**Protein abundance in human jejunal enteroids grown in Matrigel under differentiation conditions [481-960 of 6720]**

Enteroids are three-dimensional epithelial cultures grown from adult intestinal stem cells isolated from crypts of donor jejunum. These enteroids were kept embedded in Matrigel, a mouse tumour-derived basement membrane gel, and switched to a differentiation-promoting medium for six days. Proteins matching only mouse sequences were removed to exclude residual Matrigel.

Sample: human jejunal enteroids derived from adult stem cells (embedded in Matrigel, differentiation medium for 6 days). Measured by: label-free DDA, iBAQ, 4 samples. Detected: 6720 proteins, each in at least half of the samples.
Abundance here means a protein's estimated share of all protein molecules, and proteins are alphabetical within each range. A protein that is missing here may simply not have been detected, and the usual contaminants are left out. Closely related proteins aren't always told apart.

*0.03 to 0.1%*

| symbol | description |
| --- | --- |
| ACAT1 | Acetyl-CoA acetyltransferase, mitochondrial |
| AKR1A1 | Aldo-keto reductase family 1 member A1 |
| ALDH16A1 | Aldehyde dehydrogenase family 16 member A1 |
| ALDH1B1 | Aldehyde dehydrogenase X, mitochondrial |
| ALDH3A1 | Aldehyde dehydrogenase, dimeric NADP-preferring |
| ALDH7A1 | Alpha-aminoadipic semialdehyde dehydrogenase |
| ANP32A | Acidic leucine-rich nuclear phosphoprotein 32 family member A |
| ANXA7 | Annexin A7 |
| APEH | Acylamino-acid-releasing enzyme |
| ATP5F1C | ATP synthase F(1) complex subunit gamma, mitochondrial |
| CA2 | Carbonic anhydrase 2 |
| CALR | Calreticulin |
| CAPN2 | Calpain-2 catalytic subunit |
| CAPZA1 | F-actin-capping protein subunit alpha-1 |
| CCT6A | T-complex protein 1 subunit zeta |
| CES2 | Cocaine esterase |
| CHCHD2/CHCHD2P9 | Coiled-coil-helix-coiled-coil-helix domain-containing protein 2 |
| CLN6 | Ceroid-lipofuscinosis neuronal protein 6 |
| CMPK1 | UMP-CMP kinase |
| CNPY2 | Protein canopy homolog 2 |
| DDRGK1 | DDRGK domain-containing protein 1 |
| DHX9 | ATP-dependent RNA helicase A |
| ECHS1 | Enoyl-CoA hydratase, mitochondrial |
| EIF4H | Eukaryotic translation initiation factor 4H |
| ELOB | Elongin-B |
| ESYT1 | Extended synaptotagmin-1 |
| Ewsr1 | RNA-binding protein EWS |
| GALE | UDP-glucose 4-epimerase |
| GALK1 | Galactokinase |
| GMDS | GDP-mannose 4,6 dehydratase |
| GPX1 | Glutathione peroxidase 1 |
| GSTM3 | Glutathione S-transferase Mu 3 |
| HADHB | Trifunctional enzyme subunit beta, mitochondrial |
| HBB | Hemoglobin subunit beta |
| HSD17B12 | Very-long-chain 3-oxoacyl-CoA reductase |
| HTRA2 | Serine protease HTRA2, mitochondrial |
| JPT1 | Jupiter microtubule associated homolog 1 |
| LPCAT4 | Lysophospholipid acyltransferase LPCAT4 |
| MFSD10 | Major facilitator superfamily domain-containing protein 10 |
| MGST3 | Glutathione S-transferase 3, mitochondrial |
| MISP | Mitotic interactor and substrate of PLK1 |
| MTFP1 | Mitochondrial fission process protein 1 |
| MTHFD1 | C-1-tetrahydrofolate synthase, cytoplasmic |
| MYG1 | MYG1 exonuclease |
| NAP1L1 | Nucleosome assembly protein 1-like 1 |
| Ndufab1 | Acyl carrier protein, mitochondrial |
| NDUFS8 | NADH dehydrogenase [ubiquinone] iron-sulfur protein 8, mitochondrial |
| NIPSNAP1 | Protein NipSnap homolog 1 |
| NONO | Non-POU domain-containing octamer-binding protein |
| NPEPPS | Puromycin-sensitive aminopeptidase |
| NUDT21 | Cleavage and polyadenylation specificity factor subunit 5 |
| OTUB1 | Ubiquitin thioesterase OTUB1 |
| PA2G4 | Proliferation-associated protein 2G4 |
| PARK7 | Parkinson disease protein 7 |
| PCK2 | Phosphoenolpyruvate carboxykinase [GTP], mitochondrial |
| PGAM5 | Serine/threonine-protein phosphatase PGAM5, mitochondrial |
| PKP3 | Plakophilin-3 |
| PSMA1 | Proteasome subunit alpha type-1 |
| PSMA4 | Proteasome subunit alpha type-4 |
| PSMD4 | 26S proteasome non-ATPase regulatory subunit 4 |
| RCN1 | Reticulocalbin-1 |
| Rhoc | Rho-related GTP-binding protein RhoC |
| RPL29 | Large ribosomal subunit protein eL29 |
| Rpl34 | Large ribosomal subunit protein eL34 |
| RPS27L | Ribosomal protein eS27-like |
| Rps6 | Small ribosomal subunit protein eS6 |
| RUVBL1 | RuvB-like 1 |
| SCP2 | Sterol carrier protein 2 |
| SDHA | Succinate dehydrogenase [ubiquinone] flavoprotein subunit, mitochondrial |
| SERPINB5 | Serpin B5 |
| SFPQ | Splicing factor, proline- and glutamine-rich |
| SFXN1 | Sideroflexin-1 |
| SH3BGRL3 | SH3 domain-binding glutamic acid-rich-like protein 3 |
| SLC1A5 | Neutral amino acid transporter B(0) |
| SSBP1 | Single-stranded DNA-binding protein, mitochondrial |
| TINAGL1 | Tubulointerstitial nephritis antigen-like |
| TMED7 | Transmembrane emp24 domain-containing protein 7 |
| TOMM5 | Mitochondrial import receptor subunit TOM5 homolog |
| TRAP1 | Heat shock protein 75 kDa, mitochondrial |
| TXNDC17 | Thioredoxin domain-containing protein 17 |
| U2af1 | Splicing factor U2AF 35 kDa subunit |
| UGDH | UDP-glucose 6-dehydrogenase |
| VDAC3 | Non-selective voltage-gated ion channel VDAC3 |
| WDR77 | Methylosome protein WDR77 |
| XRCC5 | X-ray repair cross-complementing protein 5 |

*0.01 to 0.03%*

| gene | protein name |
| --- | --- |
| AAAS | Aladin |
| AARS1 | Alanine--tRNA ligase, cytoplasmic |
| ABCD3 | ATP-binding cassette sub-family D member 3 |
| ABRACL | Costars family protein ABRACL |
| ACAA1 | 3-ketoacyl-CoA thiolase, peroxisomal |
| ACADS | Short-chain specific acyl-CoA dehydrogenase, mitochondrial |
| ACAT2 | Acetyl-CoA acetyltransferase, cytosolic |
| ACBD3 | Golgi resident protein GCP60 |
| ACO1 | Cytoplasmic aconitate hydratase |
| ACO2 | Aconitate hydratase, mitochondrial |
| ACOX1 | Peroxisomal acyl-coenzyme A oxidase 1 |
| ACSL1 | Long-chain-fatty-acid--CoA ligase 1 |
| ACSL3 | Fatty acid CoA ligase Acsl3 |
| Actr2 | Actin-related protein 2 |
| ADH5 | Alcohol dehydrogenase class-3 |
| ADK | Adenosine kinase |
| ADPRS | ADP-ribosylhydrolase ARH3 |
| AHNAK | Neuroblast differentiation-associated protein AHNAK |
| AIMP2 | Aminoacyl tRNA synthase complex-interacting multifunctional protein 2 |
| AK3 | GTP:AMP phosphotransferase AK3, mitochondrial |
| AKR1C3 | Aldo-keto reductase family 1 member C3 |
| ALDH18A1 | Delta-1-pyrroline-5-carboxylate synthase |
| ALDH9A1 | 4-trimethylaminobutyraldehyde dehydrogenase |
| API5 | Apoptosis inhibitor 5 |
| ARCN1 | Coatomer subunit delta |
| Arf6 | ADP-ribosylation factor 6 |
| ARL1 | ADP-ribosylation factor-like protein 1 |
| ARPC2 | Actin-related protein 2/3 complex subunit 2 |
| ARPC5 | Actin-related protein 2/3 complex subunit 5 |
| ARSA | Arylsulfatase A |
| ASAH1 | Acid ceramidase |
| ASPH | Aspartyl/asparaginyl beta-hydroxylase |
| ATP2A2 | Sarcoplasmic/endoplasmic reticulum calcium ATPase 2 |
| ATP5PB | ATP synthase peripheral stalk subunit b, mitochondrial |
| ATP5PF | ATP synthase peripheral stalk subunit F6, mitochondrial |
| ATP6V1A | V-type proton ATPase catalytic subunit A |
| ATP6V1B2 | V-type proton ATPase subunit B, brain isoform |
| BANF1 | Barrier-to-autointegration factor |
| Bcl2l1 | Bcl-2-like protein 1 |
| BLVRB | Flavin reductase (NADPH) |
| BOLA2 | BolA-like protein 2 |
| BSG | Basigin |
| Bub3 | Mitotic checkpoint protein BUB3 |
| CACYBP | Calcyclin-binding protein |
| CAND1 | Cullin-associated NEDD8-dissociated protein 1 |
| CAPRIN1 | Caprin-1 |
| CBR3 | Carbonyl reductase [NADPH] 3 |
| CCAR2 | Cell cycle and apoptosis regulator protein 2 |
| CD44 | CD44 antigen |
| CDC42 | Cell division control protein 42 homolog |
| CDH1 | Cadherin-1 |
| CDH3 | Cadherin-3 |
| CHP1 | Calcineurin B homologous protein 1 |
| CIB1 | Calcium and integrin-binding protein 1 |
| CISD1 | CDGSH iron-sulfur domain-containing protein 1 |
| CISD2 | CDGSH iron-sulfur domain-containing protein 2 |
| CLDN7 | Claudin-7 |
| CLNS1A | Methylosome subunit pICln |
| CLPP | ATP-dependent Clp protease proteolytic subunit, mitochondrial |
| COL18A1 | Collagen alpha-1(XVIII) chain |
| COMTD1 | Catechol O-methyltransferase domain-containing protein 1 |
| COPA | Coatomer subunit alpha |
| COPB1 | Coatomer subunit beta |
| COPB2 | Coatomer subunit beta' |
| COPE | Coatomer subunit epsilon |
| COPG1 | Coatomer subunit gamma-1 |
| COPS8 | COP9 signalosome complex subunit 8 |
| COX4I1 | Cytochrome c oxidase subunit 4 isoform 1, mitochondrial |
| COX6A1 | Cytochrome c oxidase subunit 6A1, mitochondrial |
| COX6B1 | Cytochrome c oxidase subunit 6B1 |
| CPNE1 | Copine-1 |
| CPNE3 | Copine-3 |
| CPT1A | Carnitine O-palmitoyltransferase 1, liver isoform |
| CRK | Adapter molecule crk |
| Csnk2b | Casein kinase II subunit beta |
| Csrp1 | Cysteine and glycine-rich protein 1 |
| CSTF2 | Cleavage stimulation factor subunit 2 |
| CTBP1 | C-terminal-binding protein 1 |
| CTNND1 | Catenin delta-1 |
| CTSB | Cathepsin B |
| CUTA | Protein CutA |
| CYB5B | Cytochrome b5 type B |
| CYC1 | Cytochrome c1, heme protein, mitochondrial |
| CYP51A1 | Lanosterol 14-alpha demethylase |
| CYRIB | CYFIP-related Rac1 interactor B |
| DCTN2 | Dynactin subunit 2 |
| DDAH1 | N(G),N(G)-dimethylarginine dimethylaminohydrolase 1 |
| DDB1 | DNA damage-binding protein 1 |
| DDT/DDTL | D-dopachrome decarboxylase |
| DDX17 | Probable ATP-dependent RNA helicase DDX17 |
| DDX3X/DDX3Y | ATP-dependent RNA helicase DDX3X |
| DDX5 | Probable ATP-dependent RNA helicase DDX5 |
| DHCR24 | Delta(24)-sterol reductase |
| DHX15 | ATP-dependent RNA helicase DHX15 |
| DLST | Dihydrolipoyllysine-residue succinyltransferase component of 2-oxoglutarate dehydrogenase complex, mitochondrial |
| DNAJB1 | DnaJ homolog subfamily B member 1 |
| DNM2 | Dynamin-2 |
| DSG2 | Desmoglein-2 |
| DSP | Desmoplakin |
| DUSP23 | Dual specificity protein phosphatase 23 |
| DUT | Deoxyuridine 5'-triphosphate nucleotidohydrolase, mitochondrial |
| Dynll2 | Dynein light chain 2, cytoplasmic |
| ECI1 | Enoyl-CoA delta isomerase 1, mitochondrial |
| ECI2 | Enoyl-CoA delta isomerase 2 |
| EEF1E1 | Eukaryotic translation elongation factor 1 epsilon-1 |
| EHD4 | EH domain-containing protein 4 |
| EIF2S3/EIF2S3B | Eukaryotic translation initiation factor 2 subunit 3 |
| EIF3A | Eukaryotic translation initiation factor 3 subunit A |
| Eif3e | Eukaryotic translation initiation factor 3 subunit E |
| EIF3K | Eukaryotic translation initiation factor 3 subunit K |
| EIF4A3 | Eukaryotic initiation factor 4A-III |
| ELOC | Elongin-C |
| ELOVL1 | Very long chain fatty acid elongase 1 |
| EML4 | Echinoderm microtubule-associated protein-like 4 |
| EPHX1 | Epoxide hydrolase 1 |
| EPS8L2 | Epidermal growth factor receptor kinase substrate 8-like protein 2 |
| EPS8L3 | Epidermal growth factor receptor kinase substrate 8-like protein 3 |
| ERLIN2 | Erlin-2 |
| Etf1 | Eukaryotic peptide chain release factor subunit 1 |
| FABP5 | Fatty acid-binding protein 5 |
| FAF2 | FAS-associated factor 2 |
| FARSA | Phenylalanine--tRNA ligase alpha subunit |
| FARSB | Phenylalanine--tRNA ligase beta subunit |
| FBP1 | Fructose-1,6-bisphosphatase 1 |
| FBXL8 | F-box/LRR-repeat protein 8 |
| FBXO2 | F-box only protein 2 |
| FDXR | NADPH:adrenodoxin oxidoreductase, mitochondrial |
| FH | Fumarate hydratase, mitochondrial |
| FKBP4 | Peptidyl-prolyl cis-trans isomerase FKBP4 |
| FLNA | Filamin-A |
| GARS1 | Glycine--tRNA ligase |
| GATM | Glycine amidinotransferase, mitochondrial |
| GFPT1 | Glutamine--fructose-6-phosphate aminotransferase [isomerizing] 1 |
| GGACT | Gamma-glutamylaminecyclotransferase |
| GGH | Gamma-glutamyl hydrolase |
| GLRX | Glutaredoxin-1 |
| GLUD1/GLUD2 | Glutamate dehydrogenase 1, mitochondrial |
| GMPPB | Mannose-1-phosphate guanylyltransferase catalytic subunit beta |
| GORASP2 | Golgi reassembly-stacking protein 2 |
| GPRC5A | Retinoic acid-induced protein 3 |
| GPX2 | Glutathione peroxidase 2 |
| GRHPR | Glyoxylate reductase/hydroxypyruvate reductase |
| GRWD1 | Glutamate-rich WD repeat-containing protein 1 |
| GSTK1 | Glutathione S-transferase kappa 1 |
| GSTM4 | Glutathione S-transferase Mu 4 |
| H1-0 | Histone H1.0 |
| HBA1 | Hemoglobin subunit alpha |
| HDGF | Hepatoma-derived growth factor |
| HDHD3 | Haloacid dehalogenase-like hydrolase domain-containing protein 3 |
| HDHD5 | Haloacid dehalogenase-like hydrolase domain-containing 5 |
| HEXA | Beta-hexosaminidase subunit alpha |
| HIBADH | 3-hydroxyisobutyrate dehydrogenase, mitochondrial |
| HNRNPA3 | Heterogeneous nuclear ribonucleoprotein A3 |
| HNRNPDL | Heterogeneous nuclear ribonucleoprotein D-like |
| HNRNPH2 | Heterogeneous nuclear ribonucleoprotein H2 |
| HNRNPL | Heterogeneous nuclear ribonucleoprotein L |
| HPDL | 4-hydroxyphenylpyruvate dioxygenase-like protein |
| HPRT1 | Hypoxanthine-guanine phosphoribosyltransferase |
| HSPA4 | Heat shock 70 kDa protein 4 |
| HSPBP1 | Hsp70-binding protein 1 |
| HYOU1 | Hypoxia up-regulated protein 1 |
| IARS1 | Isoleucine--tRNA ligase, cytoplasmic |
| IDH3A | Isocitrate dehydrogenase [NAD] subunit alpha, mitochondrial |
| ILF3 | Interleukin enhancer-binding factor 3 |
| ILVBL | 2-hydroxyacyl-CoA lyase 2 |
| IMPDH2 | Inosine-5'-monophosphate dehydrogenase 2 |
| INF2 | Inverted formin-2 |
| IPO4 | Importin-4 |
| IPO5 | Importin-5 |
| ISOC1 | Isochorismatase domain-containing protein 1 |
| ISYNA1 | Inositol-3-phosphate synthase 1 |
| ITGB1 | Integrin beta-1 |
| KHDRBS1 | KH domain-containing, RNA-binding, signal transduction-associated protein 1 |
| KHSRP | Far upstream element-binding protein 2 |
| KLK6 | Kallikrein-6 |
| LAD1 | Ladinin-1 |
| LAMP1 | Lysosome-associated membrane glycoprotein 1 |
| LAMTOR2 | Ragulator complex protein LAMTOR2 |
| LAMTOR4 | Ragulator complex protein LAMTOR4 |
| LAP3 | Cytosol aminopeptidase |
| LASP1 | LIM and SH3 domain protein 1 |
| LLGL2 | LLGL scribble cell polarity complex component 2 |
| LMNB1 | Lamin-B1 |
| LONP1 | Lon protease homolog, mitochondrial |
| LPCAT1 | Lysophosphatidylcholine acyltransferase 1 |
| LPCAT3 | Lysophospholipid acyltransferase 5 |
| LRRC59 | Leucine-rich repeat-containing protein 59 |
| Lsm8 | U6 snRNA-associated Sm-like protein LSm8 |
| LTA4H | Leukotriene A-4 hydrolase |
| LYPLA1 | Acyl-protein thioesterase 1 |
| MANF | Mesencephalic astrocyte-derived neurotrophic factor |
| MAPRE1 | Microtubule-associated protein RP/EB family member 1 |
| MARS1 | Methionine--tRNA ligase, cytoplasmic |
| MATR3 | Matrin-3 |
| MBOAT7 | Membrane-bound acylglycerophosphatidylinositol O-acyltransferase MBOAT7 |
| MCCC2 | Methylcrotonoyl-CoA carboxylase beta chain, mitochondrial |
| MCM2 | DNA replication licensing factor MCM2 |
| MCM7 | DNA replication licensing factor MCM7 |
| ME2 | NAD-dependent malic enzyme, mitochondrial |
| METAP1 | Methionine aminopeptidase 1 |
| MRPL23 | Large ribosomal subunit protein uL23m |
| Mrpl34 | Large ribosomal subunit protein bL34m |
| MRPL38 | Large ribosomal subunit protein mL38 |
| MRPS34 | Small ribosomal subunit protein mS34 |
| MT-ND3 | NADH-ubiquinone oxidoreductase chain 3 |
| MTPN | Myotrophin |
| MVD | Diphosphomevalonate decarboxylase |
| MYDGF | Myeloid-derived growth factor |
| MYO1C | Unconventional myosin-Ic |
| NAGLU | Alpha-N-acetylglucosaminidase |
| NAMPT | Nicotinamide phosphoribosyltransferase |
| NAP1L4 | Nucleosome assembly protein 1-like 4 |
| NAXE | NAD(P)H-hydrate epimerase |
| NCLN | BOS complex subunit NCLN |
| NDUFA11 | NADH dehydrogenase [ubiquinone] 1 alpha subcomplex subunit 11 |
| NDUFA9 | NADH dehydrogenase [ubiquinone] 1 alpha subcomplex subunit 9, mitochondrial |
| NDUFB11 | NADH dehydrogenase [ubiquinone] 1 beta subcomplex subunit 11, mitochondrial |
| NDUFS1 | NADH-ubiquinone oxidoreductase 75 kDa subunit, mitochondrial |
| NDUFS2 | NADH dehydrogenase [ubiquinone] iron-sulfur protein 2, mitochondrial |
| NEDD8 | Ubiquitin-like protein NEDD8 |
| NHERF1 | Na(+)/H(+) exchange regulatory cofactor NHE-RF1 |
| NME3 | Nucleoside diphosphate kinase 3 |
| NOP58 | Nucleolar protein 58 |
| NPC2 | NPC intracellular cholesterol transporter 2 |
| NSDHL | Sterol-4-alpha-carboxylate 3-dehydrogenase, decarboxylating |
| NSFL1C | NSFL1 cofactor p47 |
| NTPCR | Cancer-related nucleoside-triphosphatase |
| NUDC | Nuclear migration protein nudC |
| NUDT16 | U8 snoRNA-decapping enzyme |
| NUDT5 | ADP-sugar pyrophosphatase |
| NUP43 | Nucleoporin Nup43 |
| Nutf2 | Nuclear transport factor 2 |
| NXN | Nucleoredoxin |
| OGDH | 2-oxoglutarate dehydrogenase complex component E1 |
| OLA1 | Obg-like ATPase 1 |
| P4HA1 | Prolyl 4-hydroxylase subunit alpha-1 |
| PALD1 | Paladin |
| PCNA | Proliferating cell nuclear antigen |
| PCYOX1 | Prenylcysteine oxidase 1 |
| PDCD10 | Programmed cell death protein 10 |
| PDCD6IP | Programmed cell death 6-interacting protein |
| PDF | Peptide deformylase, mitochondrial |
| PDHA1 | Pyruvate dehydrogenase E1 component subunit alpha, somatic form, mitochondrial |
| PDXK | Pyridoxal kinase |
| PEBP1 | Phosphatidylethanolamine-binding protein 1 |
| PEF1 | Peflin |
| PELP1 | Proline-, glutamic acid- and leucine-rich protein 1 |
| PEPD | Xaa-Pro dipeptidase |
| PFN2 | Profilin-2 |
| PGM1 | Phosphoglucomutase-1 |
| PGP | Glycerol-3-phosphate phosphatase |
| PGRMC1 | Membrane-associated progesterone receptor component 1 |
| PGRMC2 | Membrane-associated progesterone receptor component 2 |
| PLIN3 | Perilipin-3 |
| PLOD3 | Multifunctional procollagen lysine hydroxylase and glycosyltransferase LH3 |
| PLS1 | Plastin-1 |
| POLDIP2 | Polymerase delta-interacting protein 2 |
| Polr2h | DNA-directed RNA polymerases I, II, and III subunit RPABC3 |
| POR | NADPH--cytochrome P450 reductase |
| PPA2 | Inorganic pyrophosphatase 2, mitochondrial |
| PPCS | Phosphopantothenate--cysteine ligase |
| PPP1R1B | Protein phosphatase 1 regulatory subunit 1B |
| PRAF2 | PRA1 family protein 2 |
| PRDX4 | Peroxiredoxin-4 |
| PREP | Prolyl endopeptidase |
| PRKDC | DNA-dependent protein kinase catalytic subunit |
| Prmt1 | Protein arginine N-methyltransferase 1 |
| Prps1 | Ribose-phosphate pyrophosphokinase 1 |
| PRRC1 | Protein PRRC1 |
| PRSS8 | Prostasin |
| PSAT1 | Phosphoserine aminotransferase |
| PSMA3 | Proteasome subunit alpha type-3 |
| PSMB1 | Proteasome subunit beta type-1 |
| PSMB10 | Proteasome subunit beta type-10 |
| PSMB3 | Proteasome subunit beta type-3 |
| Psmc5 | 26S proteasome regulatory subunit 8 |
| Psmc6 | 26S proteasome regulatory subunit 10B |
| PSMD13 | 26S proteasome non-ATPase regulatory subunit 13 |
| Psmd14 | 26S proteasome non-ATPase regulatory subunit 14 |
| PSMD2 | 26S proteasome non-ATPase regulatory subunit 2 |
| PSMD5 | 26S proteasome non-ATPase regulatory subunit 5 |
| PSMF1 | Proteasome inhibitor PI31 subunit |
| PYCR3 | Pyrroline-5-carboxylate reductase 3 |
| QARS1 | Glutamine--tRNA ligase |
| QPRT | Nicotinate-nucleotide pyrophosphorylase [carboxylating] |
| RAB18 | Ras-related protein Rab-18 |
| RAB1B | Ras-related protein Rab-1B |
| RAB21 | Ras-related protein Rab-21 |
| RAB25 | Ras-related protein Rab-25 |
| RALY | RNA-binding protein Raly |
| RANBP1 | Ran-specific GTPase-activating protein |
| RARS1 | Arginine--tRNA ligase, cytoplasmic |
| Rbbp7 | Histone-binding protein RBBP7 |
| RBMX | RNA-binding motif protein, X chromosome |
| RDH11 | Retinol dehydrogenase 11 |
| REEP6 | Receptor expression-enhancing protein 6 |
| RER1 | Protein RER1 |
| RPL10A | Large ribosomal subunit protein uL1 |
| Rpl17 | Large ribosomal subunit protein uL22 |
| RPL27A | Large ribosomal subunit protein uL15 |
| RPL28 | Large ribosomal subunit protein eL28 |
| RPL3 | Large ribosomal subunit protein uL3 |
| Rpl35 | Large ribosomal subunit protein uL29 |
| RPL35A | Large ribosomal subunit protein eL33 |
| Rps14 | Small ribosomal subunit protein uS11 |
| Rps23 | Small ribosomal subunit protein uS12 |
| SAR1B | Small COPII coat GTPase SAR1B |
| SARS1 | Serine--tRNA ligase, cytoplasmic |
| SARS2 | Serine--tRNA ligase, mitochondrial |
| SCARB2 | Lysosome membrane protein 2 |
| SCD | Stearoyl-CoA desaturase |
| SDHB | Succinate dehydrogenase [ubiquinone] iron-sulfur subunit, mitochondrial |
| SEC11A | Signal peptidase complex catalytic subunit SEC11A |
| SEC23A | Protein transport protein Sec23A |
| Sec61a1 | Protein transport protein Sec61 subunit alpha isoform 1 |
| Sec61b | Protein transport protein Sec61 subunit beta |
| Sec61g | Protein transport protein Sec61 subunit gamma |
| SEPTIN2 | Septin-2 |
| SEPTIN7 | Septin-7 |
| SF3B3 | Splicing factor 3B subunit 3 |
| SH3BGRL | Adapter SH3BGRL |
| SHPK | Sedoheptulokinase |
| SLC25A10 | Mitochondrial dicarboxylate carrier |
| SLC25A11 | Mitochondrial 2-oxoglutarate/malate carrier protein |
| SLC25A13 | Electrogenic aspartate/glutamate antiporter SLC25A13, mitochondrial |
| SLC25A24 | Mitochondrial adenyl nucleotide antiporter SLC25A24 |
| SLC3A2 | Amino acid transporter heavy chain SLC3A2 |
| SMS | Spermine synthase |
| SNAPIN | SNARE-associated protein Snapin |
| Snrpd2 | Small nuclear ribonucleoprotein Sm D2 |
| Snu13 | NHP2-like protein 1 |
| SNX12 | Sorting nexin-12 |
| SPINT2 | Kunitz-type protease inhibitor 2 |
| SPR | Sepiapterin reductase |
| SPTAN1 | Spectrin alpha chain, non-erythrocytic 1 |
| SPTBN1 | Spectrin beta chain, non-erythrocytic 1 |
| SRP14 | Signal recognition particle 14 kDa protein |
| SRP9 | Signal recognition particle 9 kDa protein |
| SRSF10 | Serine/arginine-rich splicing factor 10 |
| SSB | Lupus La protein |
| SSR4 | Translocon-associated protein subunit delta |
| SSRP1 | FACT complex subunit SSRP1 |
| ST13/ST13P5/ST13P4 | Hsc70-interacting protein |
| STIP1 | Stress-induced-phosphoprotein 1 |
| SUCLA2 | Succinate--CoA ligase [ADP-forming] subunit beta, mitochondrial |
| SUCLG2 | Succinate--CoA ligase [GDP-forming] subunit beta, mitochondrial |
| SUMF2 | Inactive C-alpha-formylglycine-generating enzyme 2 |
| SYNJ2BP | Synaptojanin-2-binding protein |
| SYPL1 | Synaptophysin-like protein 1 |
| TARDBP | TAR DNA-binding protein 43 |
| TARS1 | Threonine--tRNA ligase 1, cytoplasmic |
| TARS2 | Threonine--tRNA ligase, mitochondrial |
| TBCA | Tubulin-specific chaperone A |
| TBCD | Tubulin-specific chaperone D |
| TFRC | Transferrin receptor protein 1 |
| TIMM13 | Mitochondrial import inner membrane translocase subunit Tim13 |
| TIMM17B | Mitochondrial import inner membrane translocase subunit Tim17-B |
| TKFC | Triokinase/FMN cyclase |
| TM9SF3 | Transmembrane 9 superfamily member 3 |
| TMED10 | Transmembrane emp24 domain-containing protein 10 |
| Tmed2 | Transmembrane emp24 domain-containing protein 2 |
| TMED9 | Transmembrane emp24 domain-containing protein 9 |
| TMEM109 | Voltage-gated monoatomic cation channel TMEM109 |
| TMT1B | Thiol S-methyltransferase TMT1B |
| TMX1 | Thioredoxin-related transmembrane protein 1 |
| TOMM40 | Mitochondrial import receptor subunit TOM40 homolog |
| TOMM7 | Mitochondrial import receptor subunit TOM7 homolog |
| Tra2b | Transformer-2 protein homolog beta |
| TRIM28 | Transcription intermediary factor 1-beta |
| TSN | Translin |
| TSPAN8 | Tetraspanin-8 |
| Tuba4a | Tubulin alpha-4A chain |
| TUBB6 | Tubulin beta-6 chain |
| TXNDC5 | Thioredoxin domain-containing protein 5 |
| TXNL1 | Thioredoxin-like protein 1 |
| U2af2 | Splicing factor U2AF 65 kDa subunit |
| Ube2i | SUMO-conjugating enzyme UBC9 |
| Ube2k | Ubiquitin-conjugating enzyme E2 K |
| Ube2m | NEDD8-conjugating enzyme Ubc12 |
| UBE2V2 | Ubiquitin-conjugating enzyme E2 variant 2 |
| UCHL3 | Ubiquitin carboxyl-terminal hydrolase isozyme L3 |
| UGT1A6 | UDP-glucuronosyltransferase 1A6 |
| UQCRB | Cytochrome b-c1 complex subunit 7 |
| UQCRFS1 | Cytochrome b-c1 complex subunit Rieske, mitochondrial |
| USP14 | Ubiquitin carboxyl-terminal hydrolase 14 |
| USP5 | Ubiquitin carboxyl-terminal hydrolase 5 |
| VAMP3 | Vesicle-associated membrane protein 3 |
| VCL | Vinculin |
| VKORC1 | Vitamin K epoxide reductase complex subunit 1 |
| VPS35 | Vacuolar protein sorting-associated protein 35 |
| WASF2 | Actin-binding protein WASF2 |
| WDR1 | WD repeat-containing protein 1 |
| XPNPEP1 | Xaa-Pro aminopeptidase 1 |
| XPO1 | Exportin-1 |
| YWHAH | 14-3-3 protein eta |